fabH Beta-ketoacyl-[acyl-carrier-protein] synthase III, Clostridioides difficile [Q18B40]

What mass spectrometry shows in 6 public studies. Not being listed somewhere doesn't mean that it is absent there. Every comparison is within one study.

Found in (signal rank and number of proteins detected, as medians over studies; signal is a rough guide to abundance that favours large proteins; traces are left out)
• cultured cells	no. 290 of 1600 (3 studies, 280 to 500)
• cultured cells (Clostridioides difficile with Agathobacter rectalis)	no. 510 of 1700 (1 study)
• spores	no. 410 of 1100 (1 study)

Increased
• spores vs vegetative cells — spores of Clostridioides difficile 630 vs vegetative cells of Clostridioides difficile 630 grown in culture — 1.6-fold (n=3)

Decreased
• co-culture with Bifidobacterium longum (separated by transwell membrane, 10 h) vs monoculture — Clostridioides difficile ATCC 9689 cells grown in RCM medium in a transwell bottom chamber — 1.9-fold (n=4)